# ilvC – Ketol-acid reductoisomerase (NADP(+)) in Staphylococcus aureus

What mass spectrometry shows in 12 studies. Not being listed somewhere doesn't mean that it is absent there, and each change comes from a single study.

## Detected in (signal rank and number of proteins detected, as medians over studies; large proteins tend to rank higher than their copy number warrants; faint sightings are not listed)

cultured cells — no. 540 of 1500 (7 studies, 380 to 780)

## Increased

Staphylococcus aureus NCTC 8325 cells grown in B medium; sorafenib-resistant isolate (2nd) vs wild type: 7.7-fold (n=4)
S. aureus Newman cultured in TSB; crizotinib (0.5x MIC, 1 h) vs untreated: 2-fold (n=3)
cells of Staphylococcus aureus USA300 LAC grown in TSB; 16 h vs 3 h of growth: 1.5-fold (n=4)
Staphylococcus aureus JE2 (MRSA) cultures grown on agar; growth on bovine serum vs growth on BHI: 500-fold (n=5)
Staphylococcus aureus JE2 (MRSA) cultures grown on agar; growth in milk vs growth on BHI: 74-fold (n=5)

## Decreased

Staphylococcus aureus USA300 JE2 strains grown in Mueller-Hinton broth; monensin-resistant mutant 1 vs susceptible parent strain: 2.2-fold (n=2)
Staphylococcus aureus USA300 JE2 strains grown in Mueller-Hinton broth; monensin-resistant mutant 2 vs susceptible parent strain: 3.3-fold (n=2)
Staphylococcus aureus USA300 JE2 strains grown in Mueller-Hinton broth; monensin-resistant mutant 3 vs susceptible parent strain: 3.5-fold (n=2)
Staphylococcus aureus USA300 JE2 strains grown in Mueller-Hinton broth; monensin-resistant mutant 4 vs susceptible parent strain: 3.6-fold (n=2)
Staphylococcus aureus USA300 Lac (JE2) cells; 6 µM L15 (5 h) vs DMSO: 1.9-fold (n=4)
Staphylococcus aureus JE2 (MRSA) cultures grown on agar; growth in milk vs growth on bovine serum: 6-fold (n=5)